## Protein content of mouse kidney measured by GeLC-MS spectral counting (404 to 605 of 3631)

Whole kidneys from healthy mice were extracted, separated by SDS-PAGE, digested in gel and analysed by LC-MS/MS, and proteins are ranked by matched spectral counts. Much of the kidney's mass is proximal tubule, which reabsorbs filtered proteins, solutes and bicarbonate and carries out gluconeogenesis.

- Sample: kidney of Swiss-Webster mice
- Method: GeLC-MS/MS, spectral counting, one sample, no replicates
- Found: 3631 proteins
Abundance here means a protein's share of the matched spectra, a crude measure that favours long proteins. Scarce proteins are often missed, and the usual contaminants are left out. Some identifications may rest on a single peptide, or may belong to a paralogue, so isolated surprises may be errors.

| symbol | description | abundance (%) |
| --- | --- | --- |
| Papss1 | Bifunctional 3'-phosphoadenosine 5'-phosphosulfate synthase 1 | 0.054 |
| Grhpr | Glyoxylate reductase/hydroxypyruvate reductase | 0.054 |
| Lrpap1 | Alpha-2-macroglobulin receptor-associated protein | 0.054 |
| Ctnna1 | Catenin alpha-1 | 0.054 |
| Arfgef1 | Brefeldin A-inhibited guanine nucleotide-exchange protein 1 | 0.054 |
| Pecr | Peroxisomal trans-2-enoyl-CoA reductase | 0.054 |
| Mgam | Maltase-glucoamylase | 0.054 |
| Ivd | Isovaleryl-CoA dehydrogenase, mitochondrial | 0.053 |
| Nsf | Vesicle-fusing ATPase | 0.053 |
| Ndufa12 | NADH dehydrogenase [ubiquinone] 1 alpha subcomplex subunit 12 | 0.053 |
| Eif3b | Eukaryotic translation initiation factor 3 subunit B | 0.053 |
| Lars | Leucyl-tRNA synthetase, cytoplasmic | 0.053 |
| Acads | Short-chain specific acyl-CoA dehydrogenase, mitochondrial | 0.053 |
| Slc34a1 | Sodium-dependent phosphate transport protein 2A | 0.053 |
| Dlst | Dihydrolipoyllysine-residue succinyltransferase component of 2-oxoglutarate dehydrogenase complex, mitochondrial | 0.053 |
| Psma1 | Proteasome subunit alpha type-1 | 0.053 |
| Mylk | Myosin light chain kinase, smooth muscle | 0.053 |
| Cox4i1 | Cytochrome c oxidase subunit 4 isoform 1, mitochondrial | 0.053 |
| Fgb | Fibrinogen beta chain | 0.053 |
| Snrnp200 | U5 small nuclear ribonucleoprotein 200 kDa helicase | 0.053 |
| Hnrnpu | Heterogeneous nuclear ribonucleoprotein U | 0.053 |
| Pcbp1 | Poly(rC)-binding protein 1 | 0.053 |
| Lypla1 | Acyl-protein thioesterase 1 | 0.053 |
| Prdx6 | Peroxiredoxin-6 | 0.053 |
| Chd4 | Chromodomain-helicase-DNA-binding protein 4 | 0.053 |
| Atp2a1 | Sarcoplasmic/endoplasmic reticulum calcium ATPase 1 | 0.053 |
| Epb4.1l3 | Band 4.1-like protein 3 | 0.053 |
| Try4 | Trypsin-4 | 0.053 |
| Pgd | 6-phosphogluconate dehydrogenase, decarboxylating | 0.053 |
| Atp6v1e1 | V-type proton ATPase subunit E 1 | 0.053 |
| Tns1 | Tensin-1 | 0.053 |
| Iars2 | Isoleucine--tRNA ligase, mitochondrial | 0.053 |
| Pfkp | ATP-dependent 6-phosphofructokinase, platelet type | 0.052 |
| Acad8 | Isobutyryl-CoA dehydrogenase, mitochondrial | 0.052 |
| Oat | Ornithine aminotransferase, mitochondrial | 0.052 |
| Cct6a | T-complex protein 1 subunit zeta | 0.052 |
| Serpinh1 | Serpin H1 | 0.052 |
| Akr7a5 | Aflatoxin B1 aldehyde reductase member 2 | 0.052 |
| Pi4ka | Phosphatidylinositol 4-kinase alpha | 0.052 |
| Hibadh | 3-hydroxyisobutyrate dehydrogenase, mitochondrial | 0.052 |
| Gss | Glutathione synthetase | 0.052 |
| Acss2 | Acetyl-coenzyme A synthetase, cytoplasmic | 0.052 |
| Ppa2 | Inorganic pyrophosphatase 2, mitochondrial | 0.052 |
| Kpnb1 | Importin subunit beta-1 | 0.052 |
| Gcdh | Glutaryl-CoA dehydrogenase, mitochondrial | 0.052 |
| Ipo5 | Importin-5 | 0.051 |
| Atp6v1h | V-type proton ATPase subunit H | 0.051 |
| Hsd17b11 | Estradiol 17-beta-dehydrogenase 11 | 0.051 |
| Anxa2 | Annexin A2 | 0.051 |
| Gpi1 | Glucose-6-phosphate isomerase | 0.051 |
| Tagln2 | Transgelin-2 | 0.051 |
| Afg3l2 | Mitochondrial inner membrane m-AAA protease component AFG3L2 | 0.051 |
| Fga | Fibrinogen alpha chain | 0.051 |
| Pygb | Glycogen phosphorylase, brain form | 0.051 |
| Dmxl1 | DmX-like protein 1 | 0.051 |
| Acacb | Acetyl-CoA carboxylase 2 | 0.051 |
| Akr1b3 | Aldose reductase | 0.051 |
| Dbt | Lipoamide acyltransferase component of branched-chain alpha-keto acid dehydrogenase complex, mitochondrial | 0.051 |
| Msra | Mitochondrial peptide methionine sulfoxide reductase | 0.051 |
| Idh3g | Isocitrate dehydrogenase [NAD] subunit gamma 1, mitochondrial | 0.05 |
| Ndufv2 | NADH dehydrogenase [ubiquinone] flavoprotein 2, mitochondrial | 0.05 |
| Cct2 | T-complex protein 1 subunit beta | 0.05 |
| Mut | Methylmalonyl-CoA mutase, mitochondrial | 0.05 |
| Psme4 | Proteasome activator complex subunit 4 | 0.05 |
| Mep1b | Meprin A subunit beta | 0.05 |
| Psmb4 | Proteasome subunit beta type-4 | 0.049 |
| Usp24 | Ubiquitin carboxyl-terminal hydrolase 24 | 0.049 |
| Lnpep | Leucyl-cystinyl aminopeptidase | 0.049 |
| Eno2 | Gamma-enolase | 0.049 |
| Clic1 | Chloride intracellular channel protein 1 | 0.049 |
| Fmo1 | Flavin-containing monooxygenase 1 | 0.049 |
| Phb2 | Prohibitin-2 | 0.049 |
| Cnot1 | CCR4-NOT transcription complex subunit 1 | 0.049 |
| Scin | Scinderin | 0.049 |
| Fkbp4 | Peptidyl-prolyl cis-trans isomerase FKBP4 | 0.049 |
| Ywhaq | 14-3-3 protein theta | 0.049 |
| Spr | Sepiapterin reductase | 0.049 |
| Pccb | Propionyl-CoA carboxylase beta chain, mitochondrial | 0.049 |
| Apoa1 | Apolipoprotein A-I | 0.049 |
| AU018778 | Putative uncharacterized protein | 0.048 |
| Ybx1 | Y-box-binding protein 1 | 0.048 |
| Atp2b1 | Plasma membrane calcium-transporting ATPase 1 | 0.048 |
| Gldc | Glycine dehydrogenase (decarboxylating), mitochondrial | 0.048 |
| Lta4h | Leukotriene A-4 hydrolase | 0.048 |
| Scp2 | Sterol carrier protein 2 | 0.048 |
| Prpf8 | Pre-mRNA-processing-splicing factor 8 | 0.048 |
| Prdx3 | Thioredoxin-dependent peroxide reductase, mitochondrial | 0.048 |
| Gclc | Glutamate--cysteine ligase catalytic subunit | 0.048 |
| Lamb1-1 | laminin B1 subunit 1 | 0.048 |
| Hint1 | Adenosine 5'-monophosphoramidase HINT1 | 0.048 |
| Capn2 | Calpain-2 catalytic subunit | 0.048 |
| Lactb2 | Endoribonuclease LACTB2 | 0.048 |
| Prep | Prolyl endopeptidase | 0.047 |
| Coq9 | Ubiquinone biosynthesis protein COQ9, mitochondrial | 0.047 |
| Prkcsh | Glucosidase 2 subunit beta | 0.047 |
| Ugp2 | UTP--glucose-1-phosphate uridylyltransferase | 0.047 |
| Mb | Myoglobin | 0.047 |
| Apool | MICOS complex subunit Mic27 | 0.047 |
| ND1 | NADH-ubiquinone oxidoreductase chain 1 | 0.047 |
| Aldh9a1 | 4-trimethylaminobutyraldehyde dehydrogenase | 0.047 |
| Xylb | Xylulose kinase | 0.046 |
| Ddx1 | ATP-dependent RNA helicase DDX1 | 0.046 |
| Ap1g1 | AP-1 complex subunit gamma-1 | 0.046 |
| Dhtkd1 | 2-oxoadipate dehydrogenase complex component E1 | 0.046 |
| Glod4 | Glyoxalase domain-containing protein 4 | 0.046 |
| Rhoc | Rho-related GTP-binding protein RhoC | 0.046 |
| Ncl | Nucleolin | 0.046 |
| Gart | Trifunctional purine biosynthetic protein adenosine-3 | 0.046 |
| Abcc2 | ATP-binding cassette sub-family C member 2 | 0.045 |
| C230096C10Rik | Uncharacterized protein KIAA0090 | 0.045 |
| Pfn1 | Profilin-1 | 0.045 |
| Ndufb9 | NADH dehydrogenase [ubiquinone] 1 beta subcomplex subunit 9 | 0.045 |
| Tubb5 | Tubulin beta-5 chain | 0.045 |
| Cotl1 | Coactosin-like protein | 0.045 |
| Ddah1 | N(G),N(G)-dimethylarginine dimethylaminohydrolase 1 | 0.045 |
| Abhd14b | Putative protein-lysine deacylase ABHD14B | 0.045 |
| Gstm5 | Glutathione S-transferase Mu 5 | 0.045 |
| Ptprf | Receptor-type tyrosine-protein phosphatase F | 0.045 |
| Cmbl | Carboxymethylenebutenolidase homolog | 0.045 |
| Shmt2 | Serine hydroxymethyltransferase, mitochondrial | 0.045 |
| Mars | Methionyl-tRNA synthetase, cytoplasmic | 0.045 |
| Akap12 | A-kinase anchor protein 12 | 0.045 |
| Sdhc | Succinate dehydrogenase cytochrome b560 subunit, mitochondrial | 0.045 |
| Cct4 | T-complex protein 1 subunit delta | 0.044 |
| Rock1 | Rho-associated protein kinase 1 | 0.044 |
| Kif13b | kinesin family member 13B | 0.044 |
| Cse1l | Exportin-2 | 0.044 |
| H6pd | GDH/6PGL endoplasmic bifunctional protein | 0.044 |
| Gcc2 | GRIP and coiled-coil domain-containing protein 2 | 0.044 |
| Ctnnb1 | Catenin beta-1 | 0.044 |
| Pfkl | ATP-dependent 6-phosphofructokinase, liver type | 0.044 |
| Lasp1 | LIM and SH3 domain protein 1 | 0.044 |
| Nit1 | Deaminated glutathione amidase | 0.043 |
| Got1 | Aspartate aminotransferase, cytoplasmic | 0.043 |
| Pfas | Phosphoribosylformylglycinamidine synthase | 0.043 |
| Upf1 | Regulator of nonsense transcripts 1 | 0.043 |
| Rps4x | Small ribosomal subunit protein eS4 | 0.043 |
| Tpmt | Thiopurine S-methyltransferase | 0.043 |
| Eif5a | Eukaryotic translation initiation factor 5A-1 | 0.043 |
| Ndufb10 | NADH dehydrogenase [ubiquinone] 1 beta subcomplex subunit 10 | 0.043 |
| Nipsnap1 | Protein NipSnap homolog 1 | 0.043 |
| Npepps | Puromycin-sensitive aminopeptidase | 0.043 |
| Ak3 | GTP:AMP phosphotransferase AK3, mitochondrial | 0.043 |
| Acox3 | Peroxisomal acyl-coenzyme A oxidase 3 | 0.043 |
| Eno3 | Beta-enolase | 0.043 |
| C1qbp | Complement component 1 Q subcomponent-binding protein, mitochondrial | 0.043 |
| Anxa5 | Annexin A5 | 0.043 |
| Wdfy3 | WD repeat and FYVE domain-containing protein 3 | 0.043 |
| Mettl7a1 | MCG20149, isoform CRA_a | 0.043 |
| Fahd1 | Oxaloacetate tautomerase FAHD1, mitochondrial | 0.042 |
| Hspa4l | Heat shock 70 kDa protein 4L | 0.042 |
| Pfkm | ATP-dependent 6-phosphofructokinase, muscle type | 0.042 |
| Clptm1 | Putative lipid scramblase CLPTM1 | 0.042 |
| Gfm1 | Elongation factor G, mitochondrial | 0.042 |
| Dab2 | Disabled homolog 2 | 0.042 |
| Tpp2 | Tripeptidyl-peptidase 2 | 0.042 |
| Acad9 | Complex I assembly factor ACAD9, mitochondrial | 0.042 |
| Dstn | Destrin | 0.042 |
| Hebp1 | Heme-binding protein 1 | 0.042 |
| Cmpk1 | UMP-CMP kinase | 0.042 |
| Fahd2a | Oxaloacetate tautomerase Fahd2a, mitochondrial | 0.042 |
| Rab11b | Ras-related protein Rab-11B | 0.042 |
| Fgg | Fibrinogen gamma chain | 0.042 |
| Itpa | Inosine triphosphate pyrophosphatase | 0.042 |
| Gvin1 | Interferon-induced very large GTPase 1 | 0.042 |
| Rdx | Radixin | 0.041 |
| Col18a1 | Collagen alpha-1(XVIII) chain | 0.041 |
| Atad3a | ATPase family AAA domain-containing protein 3A | 0.041 |
| Slc22a6 | Solute carrier family 22 member 6 | 0.041 |
| Hagh | Hydroxyacylglutathione hydrolase, mitochondrial | 0.041 |
| Ap3d1 | AP-3 complex subunit delta-1 | 0.041 |
| Pgam2 | Phosphoglycerate mutase 2 | 0.041 |
| Tuba1b | Tubulin alpha-1B chain | 0.041 |
| Ank1 | Ankyrin-1 | 0.041 |
| Cyb5r3 | NADH-cytochrome b5 reductase 3 | 0.041 |
| Ptbp1 | Polypyrimidine tract-binding protein 1 | 0.041 |
| Alad | Delta-aminolevulinic acid dehydratase | 0.041 |
| Clip1 | CAP-Gly domain-containing linker protein 1 | 0.041 |
| Ap2a2 | AP-2 complex subunit alpha-2 | 0.041 |
| Cdc42 | Cell division control protein 42 homolog | 0.041 |
| Suox | Sulfite oxidase, mitochondrial | 0.041 |
| Crat | Carnitine O-acetyltransferase | 0.04 |
| Gsto1 | Glutathione S-transferase omega-1 | 0.04 |
| Ahnak | AHNAK nucleoprotein isoform 1 | 0.04 |
| Slc22a12 | Solute carrier family 22 member 12 | 0.04 |
| Ndufa13 | NADH dehydrogenase [ubiquinone] 1 alpha subcomplex subunit 13 | 0.04 |
| Abca3 | Phospholipid-transporting ATPase ABCA3 | 0.04 |
| Ddt | D-dopachrome decarboxylase | 0.04 |
| Slc5a12 | Sodium-coupled monocarboxylate transporter 2 | 0.04 |
| Ak3l1 | Adenylate kinase isoenzyme 4, mitochondrial | 0.04 |
| Rars | Arginyl-tRNA synthetase, cytoplasmic | 0.04 |
| Sec23a | Protein transport protein Sec23A | 0.04 |
| Tomm70a | Putative uncharacterized protein | 0.04 |
| Gm14456 | Translationally-controlled tumor protein | 0.04 |
| Mapk1 | Mitogen-activated protein kinase 1 | 0.04 |
| Slk | STE20-like serine/threonine-protein kinase | 0.04 |
| Rpl4 | Large ribosomal subunit protein uL4 | 0.04 |
| Cct7 | T-complex protein 1 subunit eta | 0.04 |
| Hnrnpa3 | Heterogeneous nuclear ribonucleoprotein A3 | 0.04 |
| Atp6v1d | V-type proton ATPase subunit D | 0.039 |
| Nckap1 | Nck-associated protein 1 | 0.039 |
| Slc4a1 | Band 3 anion transport protein | 0.039 |